# XP_001497522.2 (triosephosphate isomerase) in Equus caballus

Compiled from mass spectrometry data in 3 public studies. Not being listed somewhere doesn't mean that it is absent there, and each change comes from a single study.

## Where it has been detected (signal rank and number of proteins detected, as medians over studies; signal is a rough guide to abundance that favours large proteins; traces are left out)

- gluteal muscle — #24 of 310 (1 study)
- conceptus — #100 of 730 (1 study)

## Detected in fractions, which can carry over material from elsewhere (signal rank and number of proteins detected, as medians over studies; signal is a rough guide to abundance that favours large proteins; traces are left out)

- uterine fluid, extracellular vesicles — #180 of 950 (1 study)